Rab6a Ras-related protein Rab-6A, Mus musculus (entries 1 to 207 of 414)

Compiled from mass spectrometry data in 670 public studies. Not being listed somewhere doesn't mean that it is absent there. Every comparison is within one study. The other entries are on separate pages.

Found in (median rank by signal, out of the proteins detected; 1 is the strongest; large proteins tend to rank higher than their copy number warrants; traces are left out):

* Paneth cells (Mus musculus with Salmonella enterica) [rank 58 of 4600 (1 study)]
* Paneth cells [rank 65 of 4600 (1 study)]
* circle of Willis [rank 100 of 4000 (1 study)]
* midbrain [rank 120 of 5100 (1 study)]
* splenic red pulp macrophages [rank 140 of 6400 (1 study)]
* Hoxb8-derived neutrophils [rank 130 of 3900 (1 study)]
* 3T3-L1 adipocytes [rank 110 of 3000 (1 study)]
* marginal zone B cells [rank 160 of 4900 (1 study)]
* splenic marginal zone B cells [rank 160 of 4900 (1 study)]
* lung neutrophils [rank 150 of 4200 (1 study)]
* cultured microglia [rank 220 of 7000 (1 study)]
* hippocampal neurons [rank 240 of 8000 (1 study)]
* mixed forebrain culture [rank 160 of 3300 (1 study)]
* saliva [rank 140 of 2700 (1 study)]
* CGR8 cells [rank 220 of 6000 (1 study)]
* peritoneal macrophages [rank 240 of 6800 (1 study)]
* glomerular endothelial cells [rank 190 of 4000 (1 study)]
* intestinal epithelial cells [rank 290 of 7300 (1 study)]
* thoracic aorta [rank 300 of 7900 (1 study)]
* bone marrow neutrophils [rank 230 of 4100 (2 studies, 120 to 340)]
* mesangial cells [rank 210 of 3500 (1 study)]
* 8-cell embryo [rank 180 of 2400 (3 studies, 160 to 310)]
* 4-cell embryo [rank 180 of 2000 (3 studies, 150 to 240)]
* MEF cells [rank 300 of 5100 (1 study)]
* nucleus pulposus [rank 280 of 4300 (1 study)]
* left atrium [rank 320 of 5300 (2 studies, 140 to 500)]
* morula [rank 250 of 3300 (3 studies, 240 to 640)]
* hematopoietic progenitor cells [rank 360 of 6600 (1 study)]
* mini-oocytes [rank 340 of 6000 (1 study)]
* superior mesenteric artery [rank 220 of 2400 (1 study)]
* primary neurons [rank 440 of 9200 (1 study)]
* cortico-hippocampal neurons [rank 280 of 3800 (1 study)]
* MII oocytes [rank 340 of 5200 (3 studies, 210 to 740)]
* large intestine [rank 410 of 7300 (1 study)]
* MIN6 cells [rank 370 of 5600 (2 studies, 100 to 630)]
* medial prefrontal cortex [rank 250 of 2400 (1 study)]
* late 2-cell embryo [rank 370 of 5200 (2 studies, 190 to 550)]
* activated CD4+ T cells [rank 350 of 4600 (2 studies, 270 to 440)]
* right atrium [rank 380 of 5500 (2 studies, 150 to 620)]
* glomerulus [rank 340 of 4200 (5 studies, 160 to 1100)]
* suprachiasmatic nucleus [rank 210 of 1500 (1 study)]
* 2-cell embryo [rank 260 of 2200 (1 study)]
* prostate [rank 300 of 3100 (2 studies, 270 to 340)]
* GT1-7 cells [rank 340 of 3700 (1 study)]
* corpus callosum [rank 410 of 5100 (2 studies, 380 to 430)]
* cultured hippocampal neurons [rank 380 of 4400 (1 study)]
* forebrain excitatory neurons [rank 400 of 4700 (1 study)]
* 1-cell embryo [rank 300 of 2500 (1 study)]
* Pfa1 cells [rank 390 of 4100 (1 study)]
* late 1-cell embryo [rank 450 of 5200 (2 studies, 200 to 710)]
* round spermatids [rank 520 of 7000 (1 study)]
* proximal colon [rank 480 of 5900 (1 study)]
* embryo [rank 460 of 5400 (2 studies, 150 to 780)]
* C2C12 cells [rank 500 of 6100 (2 studies, 460 to 530)]
* mIMCD3 cells [rank 480 of 5400 (1 study)]
* tenocytes [rank 510 of 6200 (1 study)]
* osteoclasts [rank 380 of 3400 (1 study)]
* cecal submucosal edema [rank 300 of 2100 (1 study)]
* striatum [rank 500 of 5400 (8 studies, middle half 380 to 780)]
* brain [rank 490 of 5000 (38 studies, middle half 320 to 900)]
* distal colon [rank 540 of 6000 (1 study)]
* kidney (Mus musculus with Mouse kidney parvovirus) [rank 330 of 2100 (1 study)]
* neuroblastoma tumor [rank 650 of 8200 (2 studies, 550 to 760)]
* Hoxb8 progenitor cells [rank 510 of 4800 (1 study)]
* hepatoma cells [rank 690 of 8600 (1 study)]
* bone marrow-derived macrophages [rank 560 of 5600 (10 studies, middle half 370 to 850)]
* embryonic cerebral cortex [rank 600 of 6200 (2 studies, 320 to 880)]
* microglia [rank 570 of 5600 (10 studies, middle half 350 to 1200)]
* tail tendon [rank 370 of 2300 (1 study)]
* blastocyst [rank 520 of 4400 (3 studies, 310 to 700)]
* spinal cord neural stem cells [rank 570 of 5400 (1 study)]
* glomeruli [rank 790 of 9700 (1 study)]
* spermatocytes [rank 670 of 7000 (1 study)]
* stomach [rank 700 of 7700 (3 studies, 530 to 910)]
* small intestine epithelium [rank 530 of 4200 (2 studies, 390 to 670)]
* spermatogonia [rank 630 of 5900 (2 studies, 340 to 920)]
* J774A.1 cells [rank 640 of 5900 (1 study)]
* embryonic fibroblasts [rank 680 of 6400 (21 studies, middle half 370 to 850)]
* B16 cells [rank 630 of 5600 (1 study)]
* KP-1 cells [rank 510 of 3600 (1 study)]
* brainstem [rank 600 of 5000 (2 studies, 500 to 700)]
* full-grown oocytes [rank 480 of 3200 (2 studies, 400 to 570)]
* peritoneal mast cells [rank 590 of 4700 (1 study)]
* spinal cord stem cell cultures [rank 600 of 4900 (1 study)]
* cancer-associated fibroblasts [rank 640 of 5500 (1 study)]
* cortical cultures (Mus musculus with Human alphaherpesvirus 1) [rank 550 of 4100 (1 study)]
* thalamus [rank 810 of 8800 (1 study)]
* spinal cord macrophages [rank 790 of 8400 (1 study)]
* small cell lung cancer cells [rank 660 of 5700 (1 study)]
* cortical cultures [rank 570 of 4200 (1 study)]
* ileum [rank 680 of 6100 (1 study)]
* bone marrow [rank 690 of 6200 (3 studies, 340 to 1500)]
* lung tumor [rank 620 of 5000 (2 studies, 610 to 630)]
* peritoneal exudate cells [rank 600 of 4700 (1 study)]
* neural stem cells [rank 710 of 6500 (2 studies, 440 to 970)]
* Purkinje cells [rank 450 of 2600 (1 study)]
* gonadal adipose tissue [rank 700 of 6400 (1 study)]
* liver sinusoidal endothelial cells [rank 710 of 6500 (1 study)]
* RAW264.7 cells [rank 630 of 5100 (4 studies, 430 to 1200)]
* IMG microglial cells [rank 790 of 7700 (2 studies, 720 to 860)]
* sperm [rank 580 of 4200 (3 studies, 430 to 2400)]
* adipose tissue [rank 730 of 6500 (1 study)]
* BMA3.1A7 cells [rank 680 of 5500 (1 study)]
* RIL-175 cells [rank 410 of 1900 (1 study)]
* neocortex [rank 680 of 5100 (1 study)]
* colon epithelium (Mus musculus with Citrobacter rodentium) [rank 760 of 6300 (1 study)]
* head [rank 730 of 5800 (1 study)]
* hippocampal graft (Homo sapiens with Mus musculus) [rank 840 of 7600 (1 study)]
* colon epithelial cells [rank 800 of 6800 (3 studies, 410 to 1300)]
* kidney cortex [rank 410 of 1800 (1 study)]
* lens fiber cells [rank 480 of 2300 (1 study)]
* hepatocellular carcinoma tumor [rank 330 of 1100 (1 study)]
* Hoxb8-derived macrophages [rank 720 of 5100 (2 studies, 580 to 850)]
* frontal cortex [rank 650 of 4200 (3 studies, 370 to 990)]
* cortex [rank 590 of 3400 (4 studies, 250 to 1400)]
* hippocampus [rank 650 of 4100 (42 studies, middle half 340 to 1100)]
* mast cells [rank 820 of 6600 (1 study)]
* KPK cells [rank 620 of 3700 (1 study)]
* sublingual gland [rank 640 of 3900 (1 study)]
* macrophages [rank 780 of 5500 (2 studies, 270 to 1300)]
* forebrain [rank 720 of 4700 (2 studies, 330 to 1100)]
* Neuro-2a cells [rank 770 of 5200 (2 studies, 530 to 1000)]
* cortical neurons [rank 770 of 5200 (8 studies, middle half 220 to 1000)]
* lung [rank 810 of 5700 (16 studies, middle half 550 to 1200)]
* hypothalamus [rank 680 of 3900 (7 studies, 37 to 1700)]
* pancreatic cancer cells [rank 910 of 7100 (1 study)]
* liver-recruited macrophages [rank 750 of 4600 (1 study)]
* fibroblasts [rank 890 of 6400 (2 studies, 800 to 970)]
* bone marrow myeloid cells [rank 190 of 300 (1 study)]
* oocytes [rank 670 of 3600 (5 studies, 71 to 1100)]
* NIH-3T3 cells [rank 840 of 5700 (5 studies, 690 to 2600)]
* dorsal root ganglion [rank 990 of 7600 (2 studies, 910 to 1100)]
* fetal liver HSPCs [rank 700 of 3800 (1 study)]
* cerebral cortex [rank 780 of 4500 (15 studies, middle half 430 to 1300)]
* gastric epithelial cells [rank 760 of 4400 (1 study)]
* naive CD4+ T cells [rank 710 of 3800 (3 studies, 250 to 820)]
* small intestine [rank 900 of 6000 (2 studies, 830 to 960)]
* back skin [rank 700 of 3600 (1 study)]
* forepaw [rank 690 of 3500 (1 study)]
* Ba/F3 cells [rank 730 of 3900 (2 studies, 700 to 770)]
* spinal cord [rank 680 of 3400 (4 studies, 240 to 1200)]
* leukemia stem cells [rank 920 of 6100 (2 studies, 360 to 1500)]
* intestinal villus [rank 380 of 1000 (1 study)]
* lung adenocarcinoma cells [rank 880 of 5500 (1 study)]
* LLC cells [rank 880 of 5500 (1 study)]
* Th2 cells [rank 1000 of 7200 (2 studies, 890 to 1100)]
* MPC3 cells [rank 600 of 2500 (1 study)]
* cornea [rank 400 of 1100 (1 study)]
* nucleus accumbens [rank 720 of 3600 (2 studies, 230 to 1200)]
* subcutaneous white adipose tissue [rank 930 of 5900 (2 studies, 670 to 1200)]
* LM3 cells [rank 920 of 5800 (1 study)]
* spleen [rank 980 of 6600 (11 studies, middle half 860 to 1300)]
* pancreatic epithelial cells [rank 890 of 5400 (1 study)]
* dentate gyrus [rank 840 of 4700 (1 study)]
* neural retina [rank 970 of 6200 (2 studies, 690 to 1200)]
* right ventricle [rank 860 of 4900 (3 studies, 210 to 1300)]
* liver endothelial cells [rank 790 of 4100 (1 study)]
* colon [rank 790 of 4100 (8 studies, middle half 680 to 1000)]
* testis [rank 1100 of 7800 (4 studies, 680 to 2100)]
* kidney medullary cells [rank 820 of 4200 (1 study)]
* retina [rank 840 of 4500 (12 studies, middle half 500 to 1100)]
* kidney abscess (Mus musculus with Staphylococcus aureus) [rank 580 of 2100 (1 study)]
* spleen B cells [rank 980 of 5900 (2 studies, 600 to 1400)]
* colonic mucus [rank 500 of 1500 (1 study)]
* pancreas [rank 1100 of 7400 (2 studies, 1000 to 1200)]
* gastruloids [rank 920 of 5000 (1 study)]
* CD8+ T cells [rank 1100 of 6700 (12 studies, middle half 850 to 1200)]
* gonadal white adipocytes [rank 1100 of 7600 (1 study)]
* blood progenitor cells [rank 1200 of 8300 (1 study)]
* left ventricle [rank 920 of 4800 (5 studies, 220 to 1200)]
* cortical thymic epithelial cells [rank 730 of 2900 (1 study)]
* thymus [rank 1200 of 7800 (3 studies, 840 to 1300)]
* blood myeloid cells [rank 1000 of 6000 (1 study)]
* cerebellum [rank 800 of 3500 (12 studies, middle half 330 to 1000)]
* skin [rank 700 of 2600 (4 studies, 230 to 910)]
* reticulocytes [rank 610 of 2000 (1 study)]
* astrocytes [rank 1100 of 6800 (2 studies, 250 to 2000)]
* aorta [rank 830 of 3600 (5 studies, 580 to 2000)]
* pancreatic islets [rank 1100 of 5900 (5 studies, 360 to 1700)]
* abscess interface (Mus musculus with Staphylococcus aureus) [rank 660 of 2200 (1 study)]
* lung fibroblasts [rank 1200 of 7100 (1 study)]
* monocytic MDSCs [rank 610 of 1900 (1 study)]
* epididymal white adipose tissue [rank 990 of 4800 (3 studies, 450 to 1900)]
* visceral adipose tissue [rank 1100 of 6300 (2 studies)]
* jejunum [rank 970 of 4500 (4 studies, 730 to 1200)]
* bone marrow pro/pre-B cells [rank 930 of 4200 (1 study)]
* pulmonary artery smooth muscle cells [rank 680 of 2200 (1 study)]
* submandibular gland [rank 900 of 3900 (1 study)]
* BV-2 cells [rank 1200 of 6200 (3 studies, 440 to 2500)]
* diaphragm [rank 1200 of 6100 (1 study)]
* Hepa 1-6 cells [rank 1200 of 6100 (2 studies, 800 to 1500)]
* CD4+ T cells [rank 1200 of 7100 (6 studies, 640 to 1400)]
* heart left ventricle [rank 1000 of 4700 (2 studies, 750 to 1300)]
* cortical neurons (Mus musculus with West Nile virus) [rank 1000 of 4800 (1 study)]
* intestinal crypt (Paneth cell-enriched) [rank 470 of 1000 (1 study)]
* AML12 cells [rank 950 of 4100 (1 study)]
* C2C12 myotubes [rank 1100 of 5400 (2 studies, 610 to 1600)]
* embryonic stem cells [rank 1100 of 5000 (21 studies, middle half 750 to 1200)]
* granulosa cells [rank 850 of 3200 (1 study)]
* colon (Mus musculus with Citrobacter rodentium) [rank 1000 of 4700 (1 study)]
* subcutaneous adipose tissue [rank 1200 of 6200 (2 studies, 1100 to 1300)]
* brown adipose tissue [rank 1000 of 4300 (7 studies, 240 to 2200)]
* cytotoxic T cells [rank 1300 of 6700 (4 studies, 730 to 1400)]
* Y1 cells [rank 910 of 3400 (1 study)]
* kidney [rank 1200 of 5500 (22 studies, middle half 940 to 1500)]
* quadriceps muscle [rank 870 of 3100 (3 studies, 390 to 1000)]
* pancreatic cancer organoids [rank 1100 of 5100 (1 study)]